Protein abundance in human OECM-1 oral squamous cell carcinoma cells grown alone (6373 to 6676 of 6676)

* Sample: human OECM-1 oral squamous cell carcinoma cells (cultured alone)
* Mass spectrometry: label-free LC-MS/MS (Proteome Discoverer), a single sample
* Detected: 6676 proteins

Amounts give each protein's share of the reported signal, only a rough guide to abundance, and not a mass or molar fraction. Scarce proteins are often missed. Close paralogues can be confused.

* HMGXB4 — 0.45 ppm
* WIPI2 — 0.45 ppm
* SP110 — 0.45 ppm
* GPAM — 0.45 ppm
* FAM110A — 0.45 ppm
* NXPH4 — 0.45 ppm
* SLC20A1 — 0.45 ppm
* WDTC1 — 0.45 ppm
* ACP3 — 0.45 ppm
* TAF3 — 0.44 ppm
* HYCC1 — 0.44 ppm
* SLCO4A1 — 0.44 ppm
* SNX19 — 0.44 ppm
* PANK2 — 0.44 ppm
* DGKD — 0.44 ppm
* AKIRIN2 — 0.44 ppm
* MTRF1L — 0.43 ppm
* WDR53 — 0.43 ppm
* PHLDA3 — 0.43 ppm
* ACOT2 — 0.43 ppm
* RDH10 — 0.43 ppm
* ATXN1L — 0.43 ppm
* PRKCZ — 0.43 ppm
* TENT4B — 0.43 ppm
* GTPBP2 — 0.42 ppm
* ZNF354C — 0.42 ppm
* TRAPPC10 — 0.42 ppm
* ZDHHC18 — 0.42 ppm
* POLR3G — 0.42 ppm
* SLC2A6 — 0.42 ppm
* WNK3 — 0.42 ppm
* WASF1 — 0.42 ppm
* CSPG4 — 0.42 ppm
* SHQ1 — 0.42 ppm
* UBL3 — 0.42 ppm
* AIF1L — 0.41 ppm
* TIFA — 0.41 ppm
* WDR45 — 0.41 ppm
* MAPK12 — 0.41 ppm
* PI4K2B — 0.41 ppm
* SENP6 — 0.41 ppm
* UBTD2 — 0.41 ppm
* TMCC1 — 0.41 ppm
* RIC8B — 0.4 ppm
* ARRB1 — 0.4 ppm
* FIGNL1 — 0.4 ppm
* MTF2 — 0.4 ppm
* IRS1 — 0.4 ppm
* ZFX — 0.4 ppm
* DDX12P — 0.4 ppm
* COL4A6 — 0.4 ppm
* GPR108 — 0.39 ppm
* TAF8 — 0.39 ppm
* PAXIP1 — 0.39 ppm
* ARHGAP23 — 0.39 ppm
* NFX1 — 0.39 ppm
* SH3D19 — 0.39 ppm
* LIN54 — 0.39 ppm
* LENG1 — 0.39 ppm
* MTFR1L — 0.39 ppm
* ARHGAP39 — 0.39 ppm
* DDIT4 — 0.39 ppm
* TYW1 — 0.39 ppm
* MCC — 0.39 ppm
* ABAT — 0.39 ppm
* CLEC16A — 0.38 ppm
* SLC15A4 — 0.38 ppm
* PPP1R13B — 0.38 ppm
* RABGAP1L — 0.38 ppm
* ZKSCAN1 — 0.38 ppm
* SLC67A1 — 0.38 ppm
* PEX1 — 0.38 ppm
* TMEM131L — 0.38 ppm
* DTWD1 — 0.38 ppm
* NECTIN1 — 0.38 ppm
* SIK3 — 0.37 ppm
* IFT57 — 0.37 ppm
* RIT1 — 0.37 ppm
* DOCK4 — 0.37 ppm
* ERBB3 — 0.37 ppm
* MGAT5 — 0.37 ppm
* NMRK1 — 0.37 ppm
* ATXN7L3B — 0.37 ppm
* MOB3B — 0.36 ppm
* XPR1 — 0.36 ppm
* ZNF131 — 0.36 ppm
* COL11A1 — 0.36 ppm
* SIPA1L3 — 0.36 ppm
* ALKBH8 — 0.36 ppm
* ING2 — 0.36 ppm
* LPIN3 — 0.36 ppm
* ASAP3 — 0.36 ppm
* PHLPP1 — 0.35 ppm
* OLR1 — 0.35 ppm
* CTBS — 0.35 ppm
* SBSN — 0.35 ppm
* MYH7B — 0.35 ppm
* FADS3 — 0.35 ppm
* MAFG — 0.34 ppm
* GMPR — 0.34 ppm
* FOSL1 — 0.34 ppm
* ERC2 — 0.34 ppm
* SLC49A4 — 0.34 ppm
* APOE — 0.34 ppm
* SKA3 — 0.34 ppm
* CP — 0.33 ppm
* MAD2L1BP — 0.33 ppm
* MAF1 — 0.33 ppm
* WASF3 — 0.33 ppm
* TLE4 — 0.33 ppm
* HSPA6 — 0.33 ppm
* JUN — 0.33 ppm
* DHFR2 — 0.33 ppm
* RBL2 — 0.33 ppm
* AFF1 — 0.33 ppm
* COL16A1 — 0.33 ppm
* EHD3 — 0.33 ppm
* ISG20 — 0.33 ppm
* ULBP3 — 0.32 ppm
* EIF1B — 0.32 ppm
* ZDHHC12 — 0.32 ppm
* PRDM1 — 0.32 ppm
* TROAP — 0.32 ppm
* REXO1 — 0.32 ppm
* SLC26A6 — 0.32 ppm
* MNT — 0.31 ppm
* EXT1 — 0.31 ppm
* FARP2 — 0.31 ppm
* ATP11B — 0.31 ppm
* CCDC97 — 0.31 ppm
* ZNF654 — 0.31 ppm
* EPHA4 — 0.31 ppm
* GALT — 0.31 ppm
* TARS3 — 0.31 ppm
* STING1 — 0.31 ppm
* FLRT2 — 0.31 ppm
* REPIN1 — 0.31 ppm
* TARBP1 — 0.31 ppm
* CASKIN2 — 0.31 ppm
* SHKBP1 — 0.3 ppm
* SFR1 — 0.3 ppm
* PPIP5K1 — 0.3 ppm
* NRP2 — 0.3 ppm
* IL1B — 0.3 ppm
* ARVCF — 0.3 ppm
* DOLPP1 — 0.3 ppm
* PRKAR1B — 0.3 ppm
* TASP1 — 0.3 ppm
* HECW2 — 0.3 ppm
* HES1 — 0.3 ppm
* G6PC3 — 0.3 ppm
* ATF1 — 0.29 ppm
* SAMD9L — 0.29 ppm
* BLTP2 — 0.29 ppm
* BLM — 0.29 ppm
* WDR91 — 0.29 ppm
* EIF2AK3 — 0.29 ppm
* UBN1 — 0.29 ppm
* KCNK1 — 0.29 ppm
* NUDT22 — 0.28 ppm
* ERRFI1 — 0.28 ppm
* TDRD3 — 0.28 ppm
* ARAP1 — 0.28 ppm
* PJA2 — 0.28 ppm
* GBP3 — 0.27 ppm
* ENSA — 0.27 ppm
* AP5Z1 — 0.27 ppm
* RFX3 — 0.27 ppm
* FAM83F — 0.27 ppm
* MARVELD2 — 0.27 ppm
* MAPKAPK5 — 0.27 ppm
* TANC2 — 0.27 ppm
* TTC33 — 0.27 ppm
* MDFIC — 0.26 ppm
* ZC3H12A — 0.26 ppm
* L3MBTL2 — 0.26 ppm
* ARMC7 — 0.26 ppm
* INHBA — 0.25 ppm
* EFNB2 — 0.25 ppm
* MSL3 — 0.25 ppm
* SLC38A10 — 0.25 ppm
* SARAF — 0.25 ppm
* DOT1L — 0.25 ppm
* TMEM134 — 0.25 ppm
* DIP2A — 0.25 ppm
* ZNF24 — 0.25 ppm
* SPPL2B — 0.25 ppm
* FLRT3 — 0.24 ppm
* AGAP1 — 0.24 ppm
* SMCR8 — 0.24 ppm
* PPP1R37 — 0.24 ppm
* TWNK — 0.24 ppm
* ATF7 — 0.24 ppm
* ANKRD22 — 0.24 ppm
* ABCC4 — 0.24 ppm
* RCOR3 — 0.24 ppm
* L3MBTL3 — 0.24 ppm
* JADE3 — 0.24 ppm
* RNF31 — 0.23 ppm
* RUFY3 — 0.23 ppm
* EMSY — 0.23 ppm
* MAPK13 — 0.23 ppm
* TBC1D8B — 0.23 ppm
* TADA3 — 0.23 ppm
* FHL3 — 0.23 ppm
* CHPF — 0.23 ppm
* ELK3 — 0.23 ppm
* PFKFB4 — 0.22 ppm
* SP2 — 0.22 ppm
* SEPSECS — 0.22 ppm
* CCDC9B — 0.22 ppm
* RGPD1 — 0.22 ppm
* EPN3 — 0.22 ppm
* SCLT1 — 0.21 ppm
* DNAAF2 — 0.21 ppm
* RNF169 — 0.21 ppm
* CNST — 0.21 ppm
* RELB — 0.2 ppm
* SOX8 — 0.2 ppm
* TRIM41 — 0.2 ppm
* MYLK — 0.2 ppm
* TRAF3IP2 — 0.2 ppm
* MYL6B — 0.2 ppm
* TM7SF3 — 0.2 ppm
* TAF1L — 0.2 ppm
* MAST2 — 0.2 ppm
* ANKRD11 — 0.19 ppm
* RFX5 — 0.19 ppm
* GPRIN1 — 0.19 ppm
* CCDC137 — 0.18 ppm
* WEE1 — 0.18 ppm
* CDK11A — 0.18 ppm
* DPH6 — 0.18 ppm
* CEP192 — 0.18 ppm
* NCOA6 — 0.18 ppm
* CLIP2 — 0.18 ppm
* SPATA20 — 0.18 ppm
* NOTCH1 — 0.18 ppm
* AMN1 — 0.17 ppm
* PLXNA2 — 0.17 ppm
* LCP1 — 0.17 ppm
* RAP1GAP — 0.17 ppm
* TDP1 — 0.17 ppm
* MICAL2 — 0.17 ppm
* DUSP5 — 0.17 ppm
* PODXL — 0.17 ppm
* ZNF511 — 0.17 ppm
* ETV3 — 0.17 ppm
* C15orf39 — 0.16 ppm
* TPGS1 — 0.16 ppm
* SAV1 — 0.16 ppm
* PDE8A — 0.16 ppm
* DENND4A — 0.15 ppm
* MAGI3 — 0.15 ppm
* NLRP7 — 0.15 ppm
* LENG9 — 0.15 ppm
* CPEB2 — 0.15 ppm
* BRWD1 — 0.15 ppm
* ERN1 — 0.14 ppm
* R3HDM4 — 0.14 ppm
* SEMA4D — 0.14 ppm
* ALG10 — 0.14 ppm
* MYO5A — 0.14 ppm
* DHX32 — 0.14 ppm
* TUBGCP5 — 0.14 ppm
* MAN2A2 — 0.14 ppm
* ASXL2 — 0.14 ppm
* WWC3 — 0.13 ppm
* SYDE1 — 0.13 ppm
* XYLT2 — 0.13 ppm
* ASB9 — 0.13 ppm
* BMPR2 — 0.13 ppm
* HSPG2 — 0.13 ppm
* RAB40C — 0.13 ppm
* SLC2A3 — 0.13 ppm
* MAGEA12 — 0.13 ppm
* PLEKHN1 — 0.12 ppm
* HJURP — 0.12 ppm
* PRR14L — 0.12 ppm
* ABCC5 — 0.12 ppm
* IL1RN — 0.12 ppm
* ZNF248 — 0.12 ppm
* IFT140 — 0.11 ppm
* SGTB — 0.11 ppm
* SOS2 — 0.11 ppm
* PTPN9 — 0.11 ppm
* PARD3B — 0.1 ppm
* APOL3 — 0.1 ppm
* SHPRH — 0.1 ppm
* ZNF700 — 0.099 ppm
* KIF16B — 0.098 ppm
* SLC9A7 — 0.092 ppm
* FMNL3 — 0.09 ppm
* DLC1 — 0.08 ppm
* PRXL2B — 0.08 ppm
* EIF4EBP1 — 0.076 ppm
* RAD17 — 0.075 ppm
* CRIM1 — 0.072 ppm
* TRERF1 — 0.07 ppm
* NACC2 — 0.055 ppm
* PROSER1 — 0.051 ppm
* KLHDC7B — 0.051 ppm
* UBE2L6 — 0.035 ppm
* SLIT2 — 0.019 ppm